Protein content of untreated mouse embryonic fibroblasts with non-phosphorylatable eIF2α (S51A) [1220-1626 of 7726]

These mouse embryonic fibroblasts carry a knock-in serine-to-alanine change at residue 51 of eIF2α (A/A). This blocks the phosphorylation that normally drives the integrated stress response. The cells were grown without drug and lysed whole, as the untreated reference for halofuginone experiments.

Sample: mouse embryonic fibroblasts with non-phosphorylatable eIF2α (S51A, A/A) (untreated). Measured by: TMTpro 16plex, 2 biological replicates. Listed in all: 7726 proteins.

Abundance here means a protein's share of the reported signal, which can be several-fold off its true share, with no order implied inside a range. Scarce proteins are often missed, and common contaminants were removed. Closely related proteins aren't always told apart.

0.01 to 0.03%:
gene_name	protein_name
Aak1	AP2-associated protein kinase 1
Aatf	Protein AATF
Abcb1b	ATP-dependent translocase ABCB1
Acaa2	3-ketoacyl-CoA thiolase, mitochondrial
Acads	Short-chain specific acyl-CoA dehydrogenase, mitochondrial
Acbd3	Golgi resident protein GCP60
Acsf2	Medium-chain acyl-CoA ligase ACSF2, mitochondrial
Acsl3	Fatty acid CoA ligase Acsl3
Acta2/Actg2	Actin, aortic smooth muscle
Adk	Adenosine kinase
Adnp	Activity-dependent neuroprotector homeobox protein
Afg3l2	Mitochondrial inner membrane m-AAA protease component AFG3L2
Ago2	Protein argonaute-2
Akap8	A-kinase anchor protein 8
Akap9	A-kinase anchor protein 9
Alad	Delta-aminolevulinic acid dehydratase
Aldh1l2	Mitochondrial 10-formyltetrahydrofolate dehydrogenase
Ampd2	AMP deaminase 2
Anapc2	Anaphase-promoting complex subunit 2
Anxa7	Annexin A7
Ap1g1	AP-1 complex subunit gamma-1
Ap1m1	AP-1 complex subunit mu-1
Arf4	ADP-ribosylation factor 4
Arf5	ADP-ribosylation factor 5
Arfgef2	Brefeldin A-inhibited guanine nucleotide-exchange protein 2
Arfip1	Arfaptin-1
Arhgap1	Rho GTPase-activating protein 1
Arhgef1	Rho guanine nucleotide exchange factor 1
Arhgef7	Rho guanine nucleotide exchange factor
Arih1	E3 ubiquitin-protein ligase ARIH1
Arl1	ADP-ribosylation factor-like protein 1
Arpc5	Actin-related protein 2/3 complex subunit 5
Asah1	Acid ceramidase
Atp6v0d1	V-type proton ATPase subunit d 1
Atp6v1h	V-type proton ATPase subunit H
Bag6	Large proline-rich protein BAG6
Banf1	Barrier-to-autointegration factor
Baz1a	Bromodomain adjacent to zinc finger domain protein 1A
Bclaf1	Bcl-2-associated transcription factor 1
Bms1	BMS1 homolog, ribosome assembly protein (Yeast)
Bop1	Ribosome biogenesis protein BOP1
Bptf	Bromodomain PHD finger transcription factor
Brd4	Bromodomain-containing protein 4
Bsg	Basigin
Bud31	Protein BUD31 homolog
Bysl	Bystin
Cacna1a	Voltage-dependent P/Q-type calcium channel subunit alpha-1A
Camsap1	Calmodulin-regulated spectrin-associated protein 1
Cavin2	Caveolae-associated protein 2
Ccar2	Cell cycle and apoptosis regulator protein 2
Ccn1	CCN family member 1
Cdc40	Pre-mRNA-processing factor 17
Cdc42bpb	Serine/threonine-protein kinase MRCK beta
Cfdp1	Craniofacial development protein 1
Cgn	Cingulin
Champ1	Chromosome alignment-maintaining phosphoprotein 1
Chd1	Chromodomain-helicase-DNA-binding protein 1
Chd8	Chromodomain-helicase-DNA-binding protein 8
Chordc1	Cysteine and histidine-rich domain-containing protein 1
Cit	Citron Rho-interacting kinase
Clasp2	CLIP-associating protein 2
Clip2	CAP-Gly domain-containing linker protein 2
Cltb	Clathrin light chain B
Col5a1	Collagen alpha-1(V) chain
Cops5	COP9 signalosome complex subunit 5
Cotl1	Coactosin-like protein
Cox6b1	Cytochrome c oxidase subunit 6B1
Cpsf1	Cleavage and polyadenylation specificity factor subunit 1
Cpsf6	Cleavage and polyadenylation specificity factor subunit 6
Creld2	Protein disulfide isomerase Creld2
Csnk2b	Casein kinase II subunit beta
Csrp2	Cysteine and glycine-rich protein 2
Cstb	Cystatin-B
Cstf2	BetaCstF-64 variant 3
Cttnbp2nl	CTTNBP2 N-terminal-like protein
Cux1	Homeobox protein cut-like
Cyc1	Cytochrome c1, heme protein, mitochondrial
Dbnl	Drebrin-like protein
Dbt	Lipoamide acyltransferase component of branched-chain alpha-keto acid dehydrogenase complex, mitochondrial
Ddx20	Probable ATP-dependent RNA helicase DDX20
Ddx47	Probable ATP-dependent RNA helicase DDX47
Ddx56	Probable ATP-dependent RNA helicase DDX56
Dennd4c	DENN domain-containing protein 4C
Dhrs1	Dehydrogenase/reductase SDR family member 1
Dhx37	DEAH (Asp-Glu-Ala-His) box polypeptide 37
Dhx38	Pre-mRNA-splicing factor ATP-dependent RNA helicase PRP16
Diaph3	Protein diaphanous homolog 3
Dlst	Dihydrolipoyllysine-residue succinyltransferase component of 2-oxoglutarate dehydrogenase complex, mitochondrial
Dnajb4	DnaJ homolog subfamily B member 4
Dnajc3	DnaJ homolog subfamily C member 3
Dnajc9	DnaJ homolog subfamily C member 9
Dnpep	Aspartyl aminopeptidase
Dock11	Dedicator of cytokinesis protein 11
Drg2	Developmentally-regulated GTP-binding protein 2
Dync1i2	Cytoplasmic dynein 1 intermediate chain 2
Dync1li2	Cytoplasmic dynein 1 light intermediate chain 2
Dynll1	Dynein light chain 1, cytoplasmic
Ebna1bp2	Probable rRNA-processing protein EBP2
Efl1	Elongation factor-like GTPase 1
Eif2b3	Translation initiation factor eIF2B subunit gamma
Eif3j2	Eukaryotic translation initiation factor 3 subunit J-B
Eif4e	Eukaryotic translation initiation factor 4E
Eif6	Eukaryotic translation initiation factor 6
Eloc	Elongin-C
Elp2	Elongator complex protein 2
Epb41l1	Band 4.1-like protein 1
Eps15	Epidermal growth factor receptor substrate 15
Erap1	Endoplasmic reticulum aminopeptidase 1
Ercc6l	DNA excision repair protein ERCC-6-like
Erh	Enhancer of rudimentary homolog
Erlin2	Erlin-2
Erp44	Endoplasmic reticulum resident protein 44
Etfb	Electron transfer flavoprotein subunit beta
Faf1	FAS-associated factor 1
Faf2	FAS-associated factor 2
Fam98b	Protein FAM98B
Far1	Fatty acyl-CoA reductase 1
Fat2	Protocadherin Fat 2
Fhl1	Four and a half LIM domains protein 1
Fkbp15	FK506-binding protein 15
Fkbp3	Peptidyl-prolyl cis-trans isomerase FKBP3
Fmr1	Fragile X messenger ribonucleoprotein 1
Fxr2	RNA-binding protein FXR2
G3bp2	Ras GTPase-activating protein-binding protein 2
Gaa	Lysosomal alpha-glucosidase
Gak	Cyclin-G-associated kinase
Gatad2b	Transcriptional repressor p66-beta
Get3	ATPase GET3
Glipr2	Golgi-associated plant pathogenesis-related protein 1
Gm20521	Bcl-2-like protein 2
Gmds	GDP-mannose 4,6 dehydratase
Gnas	Guanine nucleotide-binding protein G(s) subunit alpha isoforms short
Gps1	COP9 signalosome complex subunit 1
Grb2	Growth factor receptor-bound protein 2
Grsf1	G-rich sequence factor 1
Gsk3b	Glycogen synthase kinase-3 beta
Gstm1	Glutathione S-transferase Mu 1
H6pd	GDH/6PGL endoplasmic bifunctional protein
Hadhb	Trifunctional enzyme subunit beta, mitochondrial
Hgs	Hepatocyte growth factor-regulated tyrosine kinase substrate
Hip1r	Huntingtin-interacting protein 1-related protein
Hmmr	Hyaluronan mediated motility receptor
Hmox2	Heme oxygenase 2
Hnrnpll	Heterogeneous nuclear ribonucleoprotein L-like
Hook3	Protein Hook homolog 3
Hp1bp3	Heterochromatin protein 1-binding protein 3
Hras	GTPase HRas
Hsd17b10	3-hydroxyacyl-CoA dehydrogenase type-2
Hsd17b4	Peroxisomal multifunctional enzyme type 2
Hspa14	Heat shock 70 kDa protein 14
Hspbp1	Hsp70-binding protein 1
Idi1	Isopentenyl-diphosphate Delta-isomerase 1
Ifit1	Antiviral innate immune response effector IFIT1
Ints3	Integrator complex subunit 3
Itga3	Integrin alpha-3
Jak1	Tyrosine-protein kinase JAK1
Khdrbs1	KH domain-containing, RNA-binding, signal transduction-associated protein 1
Kif20a	Kinesin-like protein KIF20A
Kif2a	Kinesin-like protein KIF2A
Kif2c	Kinesin-like protein KIF2C
Kifc5b	Kinesin-like protein
Kntc1	Kinetochore-associated protein 1
Las1l	Ribosomal biogenesis protein LAS1L
Letm1	Mitochondrial proton/calcium exchanger protein
Lgals3	Galectin-3
Lman1	Protein ERGIC-53
Lpp	Lipoma-preferred partner homolog
Lsm2	U6 snRNA-associated Sm-like protein LSm2
Lss	Lanosterol synthase
Ltbp1	Latent-transforming growth factor beta-binding protein 1
Ltn1	E3 ubiquitin-protein ligase listerin
Magohb	Protein mago nashi homolog 2
Man2a1	Alpha-mannosidase 2
Map1s	Microtubule-associated protein 1S
Map2k2	Dual specificity mitogen-activated protein kinase kinase 2
Map3k20	Mitogen-activated protein kinase kinase kinase 20
Mcam	Cell surface glycoprotein MUC18
Me2	NAD-dependent malic enzyme, mitochondrial
Mecr	Enoyl-[acyl-carrier-protein] reductase, mitochondrial
Med1	Mediator of RNA polymerase II transcription subunit 1
Mesd	LRP chaperone MESD
Mlec	Malectin
Mogs	Mannosyl-oligosaccharide glucosidase
Mphosph10	U3 small nucleolar ribonucleoprotein protein MPP10
Mrc2	C-type mannose receptor 2
Mre11	Double-strand break repair protein MRE11
Mrpl39	Large ribosomal subunit protein mL39
Mrps22	Small ribosomal subunit protein mS22
Msto1	Protein misato homolog 1
Myg1	MYG1 exonuclease
Myo9b	Unconventional myosin-IXb
Naa10	N-alpha-acetyltransferase 10
Naa35	N-alpha-acetyltransferase 35, NatC auxiliary subunit
Nae1	NEDD8-activating enzyme E1 regulatory subunit
Ncapg2	Condensin-2 complex subunit G2
Ncaph	Condensin complex subunit 2
Ncoa5	Nuclear receptor coactivator 5
Ncor2	Nuclear receptor corepressor 2
Ndc80	Kinetochore protein NDC80 homolog
Ndufa4	Cytochrome c oxidase subunit NDUFA4
Ndufab1	Acyl carrier protein, mitochondrial
Nedd4l	E3 ubiquitin-protein ligase NEDD4-like
Nisch	Nischarin
Nkrf	NF-kappa-B-repressing factor
Nme1	Nucleoside diphosphate kinase A
Nnt	NAD(P) transhydrogenase, mitochondrial
Nol10	Nucleolar protein 10
Nol6	Nucleolar protein 6
Nop14	Nucleolar protein 14
Notch2	Neurogenic locus notch homolog protein 2
Nsa2	Ribosome biogenesis protein NSA2 homolog
Nsd2	Histone-lysine N-methyltransferase NSD2
Nsfl1c	NSFL1 cofactor p47
Nufip2	FMR1-interacting protein NUFIP2
Nup37	Nucleoporin Nup37
Nup85	Nuclear pore complex protein Nup85
Nutf2	Nuclear transport factor 2
Nvl	Nuclear valosin-containing protein-like
Ogfr	Opioid growth factor receptor
Osbpl9	Oxysterol-binding protein-related protein 9
P3h1	Prolyl 3-hydroxylase 1
Paf1	RNA polymerase II-associated factor 1 homolog
Pakap	PALM2-AKAP2 fusion protein
Papola	Poly(A) polymerase alpha
Parp3	Protein mono-ADP-ribosyltransferase PARP3
Parp9	Protein mono-ADP-ribosyltransferase PARP9
Pbdc1	Protein PBDC1
Pc	Pyruvate carboxylase, mitochondrial
Pcmt1	Protein-L-isoaspartate(D-aspartate) O-methyltransferase
Pcolce	Procollagen C-endopeptidase enhancer 1
Pdgfrb	Platelet-derived growth factor receptor beta
Pdlim7	PDZ and LIM domain protein 7
Pea15	Astrocytic phosphoprotein PEA-15
Pepd	Xaa-Pro dipeptidase
Pfdn2	Prefoldin subunit 2
Pfdn4	Prefoldin subunit 4
Pfdn5	Prefoldin subunit 5
Pgam5	Serine/threonine-protein phosphatase PGAM5, mitochondrial
Pgls	6-phosphogluconolactonase
Pgm1	Phosphoglucomutase-1
Pgm2	Phosphopentomutase
Phip	PH-interacting protein
Phldb1	Pleckstrin homology-like domain family B member 1
Plin2	Perilipin-2
Plin3	Perilipin-3
Plk1	Serine/threonine-protein kinase PLK1
Plrg1	Pleiotropic regulator 1
Plxna1	Plexin-A1
Pml	Protein PML
Pmpca	Mitochondrial-processing peptidase subunit alpha
Pold1	DNA polymerase delta catalytic subunit
Polr1b	DNA-directed RNA polymerase I subunit RPA2
Pop1	Processing of 1, ribonuclease P/MRP family, (S. cerevisiae)
Ppat	Amidophosphoribosyltransferase
Ppp1r10	Serine/threonine-protein phosphatase 1 regulatory subunit 10
Ppp1r8	Nuclear inhibitor of protein phosphatase 1
Ppp2r1b	Serine/threonine-protein phosphatase 2A 65 kDa regulatory subunit A beta isoform
Prdx3	Thioredoxin-dependent peroxide reductase, mitochondrial
Prkaa1	5'-AMP-activated protein kinase catalytic subunit alpha-1
Prkag1	5'-AMP-activated protein kinase subunit gamma-1
Prkcd	Protein kinase C delta type
Prkci	Protein kinase C iota type
Prmt3	Protein arginine N-methyltransferase 3
Prp4k	Serine/threonine-protein kinase PRP4 homolog
Prpf31	U4/U6 small nuclear ribonucleoprotein Prp31
Prrc2b	Proline-rich coiled-coil 2B
Psma1	Proteasome subunit alpha type-1
Psmb1	Proteasome subunit beta type-1
Psmb4	Proteasome subunit beta type-4
Psmd14	26S proteasome non-ATPase regulatory subunit 14
Psmd5	26S proteasome non-ATPase regulatory subunit 5
Psme3	Proteasome activator complex subunit 3
Psme4	Proteasome activator complex subunit 4
Ptcd3	Small ribosomal subunit protein mS39
Ptk2	Focal adhesion kinase 1
Pum1	Pumilio homolog 1
Pwp2	Periodic tryptophan protein 2 homolog
Pxdn	Peroxidasin homolog
Qki	KH domain-containing RNA-binding protein QKI
Rab18	Ras-related protein Rab-18
Rab3gap2	Rab3 GTPase-activating protein non-catalytic subunit
Rab5c	Ras-related protein Rab-5C
Rab6a	Ras-related protein Rab-6A
Ranbp3	Ran-binding protein 3
Rbbp6	E3 ubiquitin-protein ligase RBBP6
Rbm15	RNA-binding protein 15
Rbm19	Probable RNA-binding protein 19
Rbm22	Pre-mRNA-splicing factor RBM22
Rbm28	RNA-binding protein 28
Rbmxl1	RNA binding motif protein, X-linked-like-1
Rcn3	Reticulocalbin-3
Rfc4	Replication factor C subunit 4
Ripk1	Receptor-interacting serine/threonine-protein kinase 1
Rnmt	mRNA cap guanine-N(7) methyltransferase
Rnpep	Aminopeptidase B
Rpl14	Large ribosomal subunit protein eL14
Rpl18	Large ribosomal subunit protein eL18
Rpl22	Large ribosomal subunit protein eL22
Rpl26	Large ribosomal subunit protein uL24
Rpl27a	Large ribosomal subunit protein uL15
Rpl28	Large ribosomal subunit protein eL28
Rpl29	Large ribosomal subunit protein eL29
Rpl31	Large ribosomal subunit protein eL31
Rpl35a	Large ribosomal subunit protein eL33
Rpl36	Large ribosomal subunit protein eL36
Rpl36a	Large ribosomal subunit protein eL42
Rps28	Small ribosomal subunit protein eS28
Rrp1b	Ribosomal RNA processing protein 1 homolog B
Rsf1	Remodeling and spacing factor 1
Rsl1d1	Ribosomal L1 domain-containing protein 1
Rsu1	Ras suppressor protein 1
RTRAF	RNA transcription, translation and transport factor protein
S100a10	Protein S100-A10
Sacm1l	Phosphatidylinositol-3-phosphatase SAC1
Safb2	Scaffold attachment factor B2
Samd9l	Sterile alpha motif domain-containing protein 9-like
Samm50	Sorting and assembly machinery component 50 homolog
Sar1a	Small COPII coat GTPase SAR1A
Sbds	Ribosome maturation protein SBDS
Scyl1	N-terminal kinase-like protein
Sdhb	Succinate dehydrogenase [ubiquinone] iron-sulfur subunit, mitochondrial
Sec13	Protein SEC13 homolog
Sec16a	Protein transport protein Sec16A
Sec22b	Vesicle-trafficking protein SEC22b
Sec23a	Protein transport protein Sec23A
Setd2	Histone-lysine N-methyltransferase SETD2
Sf3a2	Splicing factor 3A subunit 2
Sgta	Small glutamine-rich tetratricopeptide repeat-containing protein alpha
Sh3pxd2b	SH3 and PX domain-containing protein 2B
Slc25a12	Electrogenic aspartate/glutamate antiporter SLC25A12, mitochondrial
Slc4a1ap	Solute carrier family 4 (anion exchanger), member 1, adaptor protein
Smarcad1	SWI/SNF-related matrix-associated actin-dependent regulator of chromatin subfamily A containing DEAD/H box 1
Sms	Spermine synthase
Snrnp40	U5 small nuclear ribonucleoprotein 40 kDa protein
Snrpb2	U2 small nuclear ribonucleoprotein B''
Snu13	NHP2-like protein 1
Snx12	Sorting nexin-12
Snx2	Sorting nexin-2
Snx7	Sorting nexin-7
Soat1	Sterol O-acyltransferase 1
Sod1	Superoxide dismutase [Cu-Zn]
Spag9	C-Jun-amino-terminal kinase-interacting protein 4
Spart	Spartin
Spr	Sepiapterin reductase
Srbd1	S1 RNA-binding domain-containing protein 1
Src	Proto-oncogene tyrosine-protein kinase Src
Sri	Sorcin
Srsf2	Serine/arginine-rich splicing factor 2
Ssr1	Translocon-associated protein subunit alpha
Stag2	Cohesin subunit SA-2
Stau1	Double-stranded RNA-binding protein Staufen homolog 1
Stk3	Serine/threonine-protein kinase 3
Stxbp1	Syntaxin-binding protein 1
Suclg1	Succinate--CoA ligase [ADP/GDP-forming] subunit alpha, mitochondrial
Sympk	Symplekin
Tbc1d1	TBC1 domain family member 1
Tbc1d15	TBC1 domain family member 15
Tbc1d8b	TBC1 domain family member 8B
Tgm2	Protein-glutamine gamma-glutamyltransferase 2
Thumpd1	THUMP domain-containing protein 1
Timm13	Mitochondrial import inner membrane translocase subunit Tim13
Timm44	Mitochondrial import inner membrane translocase subunit TIM44
Timm50	Mitochondrial import inner membrane translocase subunit TIM50
Tln2	Talin-2
Tm9sf2	Transmembrane 9 superfamily member 2
Tmed10	Transmembrane emp24 domain-containing protein 10
Tmed9	Transmembrane emp24 domain-containing protein 9
Tmem214	Transmembrane protein 214
Tmem43	Transmembrane protein 43
Tnc	Tenascin
Tnpo3	Transportin-3
Tomm40	Mitochondrial import receptor subunit TOM40 homolog
Tor1aip1	Torsin-1A-interacting protein 1
Triobp	TRIO and F-actin-binding protein
Trip13	Pachytene checkpoint protein 2 homolog
Trmt2a	tRNA (uracil-5-)-methyltransferase homolog A
Trmt6	tRNA (adenine(58)-N(1))-methyltransferase non-catalytic subunit TRM6
Tsfm	Elongation factor Ts, mitochondrial
Tsn	Translin
Ttc27	Tetratricopeptide repeat protein 27
Txndc12	Thioredoxin domain-containing protein 12
Ube2k	Ubiquitin-conjugating enzyme E2 K
Ubr2	E3 ubiquitin-protein ligase UBR2
Uchl5	Ubiquitin carboxyl-terminal hydrolase isozyme L5
Unc45a	Protein unc-45 homolog A
Urb2	URB2 ribosome biogenesis 2 homolog (S. cerevisiae)
Usp19	Ubiquitin carboxyl-terminal hydrolase 19
Usp39	Ubiquitin carboxyl-terminal hydrolase 39
Usp4	Ubiquitin carboxyl-terminal hydrolase 4
Utp25	U3 small nucleolar RNA-associated protein 25 homolog
Utp4	U3 small nucleolar RNA-associated protein 4 homolog
Utp6	U3 small nucleolar RNA-associated protein 6 homolog
Vbp1	Prefoldin subunit 3
Vrk1	Serine/threonine-protein kinase VRK1
Washc2	WASH complex subunit 2
Wdr11	WD repeat-containing protein 11
Wdr33	pre-mRNA 3' end processing protein WDR33
Wnk1	Serine/threonine-protein kinase WNK1
Xab2	Pre-mRNA-splicing factor SYF1
Yars2	Tyrosine--tRNA ligase, mitochondrial
Ybx1	Y-box-binding protein 1
Ybx3	Y-box-binding protein 3
Yme1l1	ATP-dependent zinc metalloprotease YME1L1
Ythdf2	YTH domain-containing family protein 2
Ythdf3	YTH domain-containing family protein 3
Zc3hav1	Zinc finger CCCH-type antiviral protein 1
Zw10	Centromere/kinetochore protein zw10 homolog